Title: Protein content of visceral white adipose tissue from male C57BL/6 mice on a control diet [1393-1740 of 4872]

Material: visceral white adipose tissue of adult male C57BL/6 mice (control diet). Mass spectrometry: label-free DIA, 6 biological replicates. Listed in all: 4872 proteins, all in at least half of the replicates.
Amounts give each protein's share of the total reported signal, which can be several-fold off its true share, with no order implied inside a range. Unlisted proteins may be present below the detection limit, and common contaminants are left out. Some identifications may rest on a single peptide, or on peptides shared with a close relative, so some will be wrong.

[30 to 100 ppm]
* Alanine--tRNA ligase, cytoplasmic (Aars1) [Q8BGQ7]
* Alanyl-tRNA editing protein Aarsd1 (Aarsd1) [Q3THG9]
* 4-aminobutyrate aminotransferase, mitochondrial (Abat) [P61922]
* Protein ABHD15 (Abhd15) [Q5F2F2]
* Actin-binding LIM protein 1 (Ablim1) [Q8K4G5]
* Peroxisomal acyl-coenzyme A oxidase 3 (Acox3) [Q9EPL9]
* Lysosomal acid phosphatase (Acp2) [P24638]
* Tartrate-resistant acid phosphatase type 5 (Acp5) [Q05117]
* Lysophosphatidic acid phosphatase type 6 (Acp6) [Q8BP40]
* Acyl-CoA synthetase short-chain family member 3, mitochondrial (Acss3) [Q14DH7]
* Actin, alpha skeletal muscle (Acta1) [P68134]
* Actin-related protein 2 (Actr2) [P61161]
* Adenylosuccinate lyase (Adsl) [P54822]
* 1-acyl-sn-glycerol-3-phosphate acyltransferase alpha (Agpat1) [O35083]
* Aldo-keto reductase family 1 member C13 (Akr1c13) [Q8VC28]
* RAC-beta serine/threonine-protein kinase (Akt2) [Q60823]
* Succinate-semialdehyde dehydrogenase, mitochondrial (Aldh5a1) [Q8BWF0]
* Alpha-aminoadipic semialdehyde dehydrogenase (Aldh7a1) [Q9DBF1]
* Alpha-ketoglutarate-dependent dioxygenase alkB homolog 3 (Alkbh3) [Q8K1E6]
* Arachidonate 5-lipoxygenase-activating protein (Alox5ap) [P30355]
* Ankyrin-1 (Ank1) [Q02357]
* Rabankyrin-5 (Ankfy1) [Q810B6]
* Ankyrin repeat and MYND domain-containing protein 2 (Ankmy2) [Q3TPE9]
* Anoctamin-10 (Ano10) [Q8BH79]
* Aminopeptidase N (Anpep) [P97449]
* AP-2 complex subunit beta (Ap2b1) [Q9DBG3]
* DNA repair nuclease/redox regulator APEX1 (Apex1) [P28352]
* Methylthioribulose-1-phosphate dehydratase (Apip) [Q9WVQ5]
* Apolipoprotein M (Apom) [Q9Z1R3]
* MICOS complex subunit Mic26 (Apoo) [Q9DCZ4]
* Adenine phosphoribosyltransferase (Aprt) [P08030]
* ADP-ribosylation factor 5 (Arf5) [P84084]
* Arginase-1 (Arg1) [Q61176]
* Rho guanine nucleotide exchange factor 7 (Arhgef7) [Q9ES28]
* ADP-ribosylation factor-like protein 1 (Arl1) [P61211]
* ADP-ribosylation factor-like protein 3 (Arl3) [Q9WUL7]
* ADP-ribosylation factor-like protein 8B (Arl8b) [Q9CQW2]
* Actin-related protein 2/3 complex subunit 1A (Arpc1a) [Q9R0Q6]
* Actin-related protein 2/3 complex subunit 5-like protein (Arpc5l) [Q9D898]
* Acid ceramidase (Asah1) [Q9WV54]
* Argininosuccinate lyase (Asl) [Q91YI0]
* Outer mitochondrial transmembrane helix translocase (Atad1) [Q9D5T0]
* Ubiquitin-like-conjugating enzyme ATG3 (Atg3) [Q9CPX6]
* Sarcoplasmic/endoplasmic reticulum calcium ATPase 1 (Atp2a1) [Q8R429]
* ATP synthase peripheral stalk subunit F6, mitochondrial (Atp5pf) [P97450]
* V-type proton ATPase subunit H (Atp6v1h) [Q8BVE3]
* Zinc-alpha-2-glycoprotein (Azgp1) [Q64726]
* BRISC and BRCA1-A complex member 1 (Babam1) [Q3UI43]
* Cholinesterase (Bche) [Q03311]
* 2-oxoisovalerate dehydrogenase subunit beta, mitochondrial (Bckdhb) [Q6P3A8]
* BolA-like protein 1 (Bola1) [Q9D8S9]
* Bone marrow stromal antigen 2 (Bst2) [Q8R2Q8]
* Transcription factor BTF3 homolog 4 (Btf3l4) [Q9CQH7]
* eIF5-mimic protein 2 (Bzw1) [Q9CQC6]
* Complement C1q subcomponent subunit B (C1qb) [P14106]
* Complement C5 (C5) [P06684]
* Calcyclin-binding protein (Cacybp) [Q9CXW3]
* Calcium/calmodulin-dependent protein kinase type II subunit delta (Camk2d) [Q6PHZ2]
* Antigen-presenting glycoprotein CD1d1 (Cd1d1) [P11609]
* CMRF35-like molecule 9 (Cd300lg) [Q1ERP8]
* CD44 antigen (Cd44) [P15379]
* Leukocyte surface antigen CD47 (Cd47) [Q61735]
* CD5 antigen-like (Cd5l) [Q9QWK4]
* Complement component C1q receptor (Cd93) [O89103]
* CDP-diacylglycerol--inositol 3-phosphatidyltransferase (Cdipt) [Q8VDP6]
* Cyclin-dependent kinase 11B (Cdk11b) [P24788]
* Phosphatidate cytidylyltransferase 2 (Cds2) [Q99L43]
* Protein CDV3 (Cdv3) [Q4VAA2]
* MICOS complex subunit Mic19 (Chchd3) [Q9CRB9]
* Charged multivesicular body protein 4b (Chmp4b) [Q9D8B3]
* Cytosolic iron-sulfur assembly component 2B (Ciao2b) [Q9D187]
* Collagen alpha-1(III) chain (Col3a1) [P08121]
* Coatomer subunit beta (Copb1) [Q9JIF7]
* Coatomer subunit gamma-1 (Copg1) [Q9QZE5]
* Coatomer subunit gamma-2 (Copg2) [Q9QXK3]
* COP9 signalosome complex subunit 6 (Cops6) [O88545]
* Carboxypeptidase B2 (Cpb2) [Q9JHH6]
* Cleavage and polyadenylation specificity factor subunit 2 (Cpsf2) [O35218]
* Complement component receptor 1-like protein (Cr1l) [Q64735]
* Quinone oxidoreductase (Cryz) [P47199]
* C-terminal-binding protein 1 (Ctbp1) [O88712]
* Cullin-5 (Cul5) [Q9D5V5]
* Cytoglobin (Cygb) [Q9CX80]
* Sterol 26-hydroxylase, mitochondrial (Cyp27a1) [Q9DBG1]
* Cytohesin-1 (Cyth1) [Q9QX11]
* CXXC motif containing zinc binding protein (Czib) [Q8BHG2]
* Disabled homolog 2 (Dab2) [P98078]
* Dystroglycan 1 (Dag1) [Q62165]
* Drebrin-like protein (Dbnl) [Q62418]
* ATP-dependent RNA helicase DDX1 (Ddx1) [Q91VR5]
* DENN domain-containing protein 1C (Dennd1c) [Q8CFK6]
* Diacylglycerol O-acyltransferase 2 (Dgat2) [Q9DCV3]
* ATP-dependent RNA helicase A (Dhx9) [O70133]
* Dystrophin (Dmd) [P11531]
* DnaJ homolog subfamily B member 14 (Dnajb14) [Q149L6]
* Dipeptidyl peptidase 3 (Dpp3) [Q99KK7]
* Cytoplasmic dynein 1 intermediate chain 2 (Dync1i2) [O88487]
* Enoyl-CoA hydratase domain-containing protein 2, mitochondrial (Echdc2) [Q3TLP5]
* Enoyl-CoA hydratase domain-containing protein 3, mitochondrial (Echdc3) [Q9D7J9]
* Endonuclease/exonuclease/phosphatase family domain-containing protein 1 (Eepd1) [Q3TGW2]
* Eukaryotic translation initiation factor 3 subunit D (Eif3d) [O70194]
* Eukaryotic translation initiation factor 4B (Eif4b) [Q8BGD9]
* ER membrane protein complex subunit 1 (Emc1) [Q8C7X2]
* Endoplasmic reticulum membrane protein complex subunit 7 (Emc7) [Q9EP72]
* Ectonucleoside triphosphate diphosphohydrolase 1 (Entpd1) [P55772]
* Protein 4.1 (Epb41) [P48193]
* Exocyst complex component 6 (Exoc6) [Q8R313]
* FAS-associated factor 1 (Faf1) [P54731]
* F-box only protein 22 (Fbxo22) [Q78JE5]
* Ferrochelatase, mitochondrial (Fech) [P22315]
* Four and a half LIM domains protein 3 (Fhl3) [Q9R059]
* Peptidyl-prolyl cis-trans isomerase FKBP14 (Fkbp14) [P59024]
* Peptidyl-prolyl cis-trans isomerase FKBP8 (Fkbp8) [O35465]
* FAD synthase (Flad1) [Q8R123]
* Ketosamine-3-kinase (Fn3krp) [Q8K274]
* Fascin (Fscn1) [Q61553]
* Fucose mutarotase (Fuom) [Q8R2K1]
* RNA-binding protein FUS (Fus) [P56959]
* Ras GTPase-activating protein-binding protein 1 (G3bp1) [P97855]
* UDP-glucose 4-epimerase (Gale) [Q8R059]
* Polypeptide N-acetylgalactosaminyltransferase 16 (Galnt16) [Q9JJ61]
* Trifunctional purine biosynthetic protein adenosine-3 (Gart) [Q64737]
* Guanylate-binding protein 2 (Gbp2) [Q9Z0E6]
* Beta-galactosidase-1-like protein 2 (Glb1l2) [Q3UPY5]
* Glutaredoxin-1 (Glrx) [Q9QUH0]
* GDP-mannose 4,6 dehydratase (Gmds) [Q8K0C9]
* Glia maturation factor beta (Gmfb) [Q9CQI3]
* Guanine nucleotide-binding protein G(i) subunit alpha-3 (Gnai3) [Q9DC51]
* Glycine N-methyltransferase (Gnmt) [Q9QXF8]
* Dihydroxyacetone phosphate acyltransferase (Gnpat) [P98192]
* Golgi integral membrane protein 4 (Golim4) [Q8BXA1]
* Glypican-4 (Gpc4) [P51655]
* Glutathione peroxidase 7 (Gpx7) [Q99LJ6]
* Growth factor receptor-bound protein 2 (Grb2) [Q60631]
* GrpE protein homolog 1, mitochondrial (Grpel1) [Q99LP6]
* Glutathione S-transferase kappa 1 (Gstk1) [Q9DCM2]
* Glutathione S-transferase theta-3 (Gstt3) [Q99L20]
* H-2 class I histocompatibility antigen, Q10 alpha chain (H2-Q10) [P01898]
* 3-hydroxyanthranilate 3,4-dioxygenase (Haao) [Q78JT3]
* Hematopoietic lineage cell-specific protein (Hcls1) [P49710]
* Histone deacetylase 1 (Hdac1) [O09106]
* Hepatocyte growth factor-regulated tyrosine kinase substrate (Hgs) [Q99LI8]
* Huntingtin-interacting protein 1 (Hip1) [Q8VD75]
* Signal peptide peptidase (Hm13) [Q9D8V0]
* Hydroxymethylglutaryl-CoA synthase, cytoplasmic (Hmgcs1) [Q8JZK9]
* Intercellular adhesion molecule 1 (Icam1) [P13597]
* Interferon-induced 35 kDa protein homolog (Ifi35) [Q9D8C4]
* Ig heavy chain V region 186-1 (Ighv1-62-3/Ighv1-72) [P01753]
* Immunoglobulin kappa chain variable 6-17 (Igkv6-17) [P01633]
* Interleukin-1 receptor type 2 (Il1r2) [P27931]
* Insulin receptor (Insr) [P15208]
* Integrator complex subunit 8 (Ints8) [Q80V86]
* Importin-7 (Ipo7) [Q9EPL8]
* Integrin alpha-1 (Itga1) [Q3V3R4]
* Integrin alpha-X (Itgax) [Q9QXH4]
* Inter-alpha-trypsin inhibitor heavy chain H2 (Itih2) [Q61703]
* Influenza virus NS1A-binding protein homolog (Ivns1abp) [Q920Q8]
* KN motif and ankyrin repeat domain-containing protein 2 (Kank2) [Q8BX02]
* Lysine--tRNA ligase (Kars1) [Q99MN1]
* 3-ketodihydrosphingosine reductase (Kdsr) [Q6GV12]
* Plasma kallikrein (Klkb1) [P26262]
* Keratin, type II cytoskeletal 7 (Krt7) [Q9DCV7]
* Ragulator complex protein LAMTOR4 (Lamtor4) [Q8CF66]
* Probable D-lactate dehydrogenase, mitochondrial (Ldhd) [Q7TNG8]
* Legumain (Lgmn) [O89017]
* Leukemia inhibitory factor receptor (Lifr) [P42703]
* LIM domain and actin-binding protein 1 (Lima1) [Q9ERG0]
* VIP36-like protein (Lman2l) [P59481]
* Lipase maturation factor 1 (Lmf1) [Q3U3R4]
* Alpha-2-macroglobulin receptor-associated protein (Lrpap1) [P55302]
* E3 ubiquitin-protein ligase LRSAM1 (Lrsam1) [Q80ZI6]
* U6 snRNA-associated Sm-like protein LSm3 (Lsm3) [P62311]
* U6 snRNA-associated Sm-like protein LSm7 (Lsm7) [Q9CQQ8]
* Lysophospholipase-like protein 1 (Lyplal1) [Q3UFF7]
* Lysosomal alpha-mannosidase (Man2b1) [O09159]
* Alpha-mannosidase 2C1 (Man2c1) [Q91W89]
* Microtubule-associated protein 1S (Map1s) [Q8C052]
* Dual specificity mitogen-activated protein kinase kinase 1 (Map2k1) [P31938]
* Microtubule-associated protein RP/EB family member 1 (Mapre1) [Q61166]
* Magnesium-dependent phosphatase 1 (Mdp1) [Q9D967]
* Microfibrillar-associated protein 5 (Mfap5) [Q9QZJ6]
* MICOS complex subunit MIC13 (Micos13) [Q8R404]
* Ubiquitin carboxyl-terminal hydrolase MINDY-1 (Mindy1) [Q76LS9]
* Mitochondrial pyruvate carrier 2 (Mpc2) [Q9D023]
* Methylthioribose-1-phosphate isomerase (Mri1) [Q9CQT1]
* NADH-ubiquinone oxidoreductase chain 3 (mt-Nd3) [P03899]
* Mitochondrial amidoxime-reducing component 1 (Mtarc1) [Q9CW42]
* Metaxin-1 (Mtx1) [P47802]
* Major urinary protein 20 (Mup20) [Q5FW60]
* Myeloid-derived growth factor (Mydgf) [Q9CPT4]
* MYG1 exonuclease (Myg1) [Q9JK81]
* Myosin-4 (Myh4) [Q5SX39]
* BOS complex subunit NCLN (Ncln) [Q8VCM8]
* Protein NDRG1 (Ndrg1) [Q62433]
* NADH dehydrogenase [ubiquinone] 1 beta subcomplex subunit 2, mitochondrial (Ndufb2) [Q9CPU2]
* NADH dehydrogenase [ubiquinone] 1 beta subcomplex subunit 3 (Ndufb3) [Q9CQZ6]
* NADH dehydrogenase [ubiquinone] 1 beta subcomplex subunit 4 (Ndufb4) [Q9CQC7]
* NADH dehydrogenase [ubiquinone] 1 beta subcomplex subunit 9 (Ndufb9) [Q9CQJ8]
* Adaptin ear-binding coat-associated protein 1 (Necap1) [Q9CR95]
* Negative elongation factor D (Nelfcd) [Q922L6]
* Na(+)/H(+) exchange regulatory cofactor NHE-RF1 (Nherf1) [P70441]
* Protein Niban 1 (Niban1) [Q3UW53]
* Non-POU domain-containing octamer-binding protein (Nono) [Q99K48]
* Nuclear protein localization protein 4 homolog (Nploc4) [P60670]
* Nucleophosmin (Npm1) [Q61937]
* Atrial natriuretic peptide receptor 3 (Npr3) [P70180]
* Ribosyldihydronicotinamide dehydrogenase [quinone] (Nqo2) [Q9JI75]
* Nardilysin (Nrdc) [Q8BHG1]
* 5'-nucleotidase (Nt5e) [Q61503]
* Nucleobindin-1 (Nucb1) [Q02819]
* NudC domain-containing protein 2 (Nudcd2) [Q9CQ48]
* Ig heavy chain V region AC38 205.12 (P06330)
* P2X purinoceptor 4 (P2rx4) [Q9JJX6]
* Polyadenylate-binding protein 2 (Pabpn1) [Q8CCS6]
* Protein kinase C and casein kinase substrate in neurons protein 2 (Pacsin2) [Q9WVE8]
* Bifunctional phosphoribosylaminoimidazole carboxylase/phosphoribosylaminoimidazole succinocarboxamide synthetase (Paics) [Q9DCL9]
* Paralemmin-1 (Palm) [Q9Z0P4]
* Peroxisomal N(1)-acetyl-spermine/spermidine oxidase (Paox) [Q8C0L6]
* Alpha-parvin (Parva) [Q9EPC1]
* Programmed cell death protein 6 (Pdcd6) [P12815]
* PDZ and LIM domain protein 7 (Pdlim7) [Q3TJD7]
* Peroxisomal membrane protein PEX16 (Pex16) [Q91XC9]
* ATP-dependent 6-phosphofructokinase, platelet type (Pfkp) [Q9WUA3]
* 14 kDa phosphohistidine phosphatase (Phpt1) [Q9DAK9]
* Peptidyl-prolyl cis-trans isomerase NIMA-interacting 1 (Pin1) [Q9QUR7]
* Phospholipase A-2-activating protein (Plaa) [P27612]
* Perilipin-3 (Plin3) [Q9DBG5]
* Plexin domain-containing protein 2 (Plxdc2) [Q9DC11]
* Mitochondrial-processing peptidase subunit alpha (Pmpca) [Q9DC61]
* Serum paraoxonase/arylesterase 2 (Pon2) [Q62086]
* Peptidyl-prolyl cis-trans isomerase-like 1 (Ppil1) [Q9D0W5]
* Protein phosphatase 1B (Ppm1b) [P36993]
* Serine/threonine-protein phosphatase 2A 65 kDa regulatory subunit A beta isoform (Ppp2r1b) [Q7TNP2]
* Serine/threonine-protein phosphatase 2A 56 kDa regulatory subunit alpha isoform (Ppp2r5a) [Q6PD03]
* Protein phosphatase 3 catalytic subunit alpha (Ppp3ca) [P63328]
* Peroxiredoxin-4 (Prdx4) [O08807]
* 5'-AMP-activated protein kinase catalytic subunit alpha-1 (Prkaa1) [Q5EG47]
* Proline dehydrogenase 1, mitochondrial (Prodh) [Q9WU79]
* Pre-mRNA-processing factor 19 (Prpf19) [Q99KP6]
* Periaxin (Prx) [O55103]
* 26S proteasome regulatory subunit 8 (Psmc5) [P62196]
* 26S proteasome non-ATPase regulatory subunit 2 (Psmd2) [Q8VDM4]
* 26S proteasome non-ATPase regulatory subunit 3 (Psmd3) [P14685]
* 26S proteasome non-ATPase regulatory subunit 9 (Psmd9) [Q9CR00]
* Phosphoserine phosphatase (Psph) [Q99LS3]
* Proline-serine-threonine phosphatase-interacting protein 1 (Pstpip1) [P97814]
* Phosphatidylserine synthase 2 (Ptdss2) [Q9Z1X2]
* Prostacyclin synthase (Ptgis) [O35074]
* Prostaglandin reductase-3 (Ptgr3) [Q8BGC4]
* Receptor-type tyrosine-protein phosphatase alpha (Ptpra) [P18052]
* Receptor-type tyrosine-protein phosphatase kappa (Ptprk) [P35822]
* Transcriptional regulator protein Pur-beta (Purb) [O35295]
* Pyrroline-5-carboxylate reductase 3 (Pycr3) [Q9DCC4]
* UPF0598 protein C8orf82 homolog (Q8VE95)
* Protein C19orf12 homolog (Q8WUR0)
* Ras-related protein Rab-35 (Rab35) [Q6PHN9]
* Ras-related protein Rab-5A (Rab5a) [Q9CQD1]
* Ras-related C3 botulinum toxin substrate 2 (Rac2) [Q05144]
* Ran GTPase-activating protein 1 (Rangap1) [P46061]
* Ras-related protein Rap-1A (Rap1a) [P62835]
* Ras-related protein Rap-2b (Rap2b) [P61226]
* Serine hydrolase RBBP9 (Rbbp9) [O88851]
* RNA-binding protein 39 (Rbm39) [Q8VH51]
* RNA-binding motif protein, X chromosome (Rbmx) [Q9WV02]
* Riboflavin kinase (Rfk) [Q8CFV9]
* Man(5)GlcNAc(2)-PP-dolichol translocation protein RFT1 (Rft1) [Q8C3B8]
* Regulator of cell cycle RGCC (Rgcc) [Q9DBX1]
* GTP-binding protein Rheb (Rheb) [Q921J2]
* Mitochondrial Rho GTPase 1 (Rhot1) [Q8BG51]
* RAD50-interacting protein 1 (Rint1) [Q8BZ36]
* Ribulose-phosphate 3-epimerase (Rpe) [Q8VEE0]
* Large ribosomal subunit protein uL22 (Rpl17) [Q9CPR4]
* Large ribosomal subunit protein eL34 (Rpl34) [Q9D1R9]
* Large ribosomal subunit protein eL33 (Rpl35a) [O55142]
* Large ribosomal subunit protein eL8 (Rpl7a) [P12970]
* Large ribosomal subunit protein P2 (Rplp2) [P99027]
* Small ribosomal subunit protein eS10 (Rps10) [P63325]
* Small ribosomal subunit protein uS7 (Rps5) [P97461]
* Ras-related GTP-binding protein C (Rragc) [Q99K70]
* Ras-related protein R-Ras2 (Rras2) [P62071]
* RuvB-like 1 (Ruvbl1) [P60122]
* Ryanodine receptor 1 (Ryr1) [E9PZQ0]
* Histone deacetylase complex subunit SAP18 (Sap18) [O55128]
* Sarcosine dehydrogenase, mitochondrial (Sardh) [Q99LB7]
* Ribosome maturation protein SBDS (Sbds) [P70122]
* Myotubularin-related protein 13 (Sbf2) [E9PXF8]
* Saccharopine dehydrogenase-like oxidoreductase (Sccpdh) [Q8R127]
* Retinoid-inducible serine carboxypeptidase (Scpep1) [Q920A5]
* Epimerase family protein SDR39U1 (Sdr39u1) [Q5M8N4]
* Protein SEC13 homolog (Sec13) [Q9D1M0]
* Septin-7 (Septin7) [O55131]
* Leukocyte elastase inhibitor A (Serpinb1a) [Q9D154]
* Epsilon-sarcoglycan (Sgce) [O70258]
* Endophilin-B2 (Sh3glb2) [Q8R3V5]
* Monocarboxylate transporter 1 (Slc16a1) [P53986]
* Solute carrier family 25 member 35 (Slc25a35) [Q5SWT3]
* Mothers against decapentaplegic homolog 2 (Smad2) [Q62432]
* U1 small nuclear ribonucleoprotein 70 kDa (Snrnp70) [Q62376]
* Small nuclear ribonucleoprotein-associated protein B (Snrpb/Snrpn) [P27048]
* Small nuclear ribonucleoprotein Sm D1 (Snrpd1) [P62315]
* Alpha-1-syntrophin (Snta1) [Q61234]
* NHP2-like protein 1 (Snu13) [Q9D0T1]
* Sorting nexin-12 (Snx12) [O70493]
* Vinexin (Sorbs3) [Q9R1Z8]
* Cytospin-A (Specc1l) [Q2KN98]
* Serine/arginine-rich splicing factor 7 (Srsf7) [Q8BL97]
* Translocon-associated protein subunit delta (Ssr4) [Q62186]
* Syntaxin-12 (Stx12) [Q9ER00]
* Syntaxin-binding protein 3 (Stxbp3) [Q60770]
* Activated RNA polymerase II transcriptional coactivator p15 (Sub1) [P11031]
* Protein SGT1 homolog (Sugt1) [Q9CX34]
* Small ubiquitin-related modifier 1 (Sumo1) [P63166]
* Sushi domain-containing protein 2 (Susd2) [Q9DBX3]
* Synergin gamma (Synrg) [Q5SV85]
* Transgelin (Tagln) [P37804]
* TBC1 domain family member 15 (Tbc1d15) [Q9CXF4]
* TBC1 domain family member 9B (Tbc1d9b) [Q5SVR0]
* Tubulin-specific chaperone D (Tbcd) [Q8BYA0]
* Threonine synthase-like 2 (Thnsl2) [Q80W22]
* Thimet oligopeptidase (Thop1) [Q8C1A5]
* Thyroid hormone receptor-associated protein 3 (Thrap3) [Q569Z6]
* Tubulointerstitial nephritis antigen-like (Tinagl1) [Q99JR5]
* Transmembrane 9 superfamily member 4 (Tm9sf4) [Q8BH24]
* Protein kish-A (Tmem167a) [Q9CR64]
* Transmembrane protein 254 (Tmem254) [P0DN89]
* Trimethyllysine dioxygenase, mitochondrial (Tmlhe) [Q91ZE0]
* Tropomyosin alpha-1 chain (Tpm1) [P58771]
* Tropomyosin alpha-3 chain (Tpm3) [P21107]
* Tubulin polymerization-promoting protein (Tppp) [Q7TQD2]
* Translationally-controlled tumor protein (Tpt1) [P63028]
* Trafficking protein particle complex subunit 1 (Trappc1) [Q5NCF2]
* Trafficking protein particle complex subunit 2-like protein (Trappc2l) [Q9JME7]
* Pre-rRNA-processing protein TSR2 homolog (Tsr2) [Q8C8T8]
* Tubulin alpha-8 chain (Tuba8) [Q9JJZ2]
* Tubulin beta-2A chain (Tubb2a) [Q7TMM9]
* SUMO-activating enzyme subunit 2 (Uba2) [Q9Z1F9]
* Ubiquitin-like domain-containing CTD phosphatase 1 (Ublcp1) [Q8BGR9]
* Ubiquilin-2 (Ubqln2) [Q9QZM0]
* E3 ubiquitin-protein ligase UBR4 (Ubr4) [A2AN08]
* Ubiquitin-fold modifier 1 (Ufm1) [P61961]
* UDP-glucose 6-dehydrogenase (Ugdh) [O70475]
* Vacuolar protein sorting-associated protein 53 homolog (Vps53) [Q8CCB4]
* Vacuolar protein sorting-associated protein VTA1 homolog (Vta1) [Q9CR26]
* Actin nucleation-promoting factor WASL (Wasl) [Q91YD9]
* Serine/threonine-protein kinase WNK1 (Wnk1) [P83741]
* Y-box-binding protein 1 (Ybx1) [P62960]
* Protein YIPF3 (Yipf3) [Q3UDR8]
* Zinc finger MIZ domain-containing protein 1 (Zmiz1/Zmiz2) [Q6P1E1]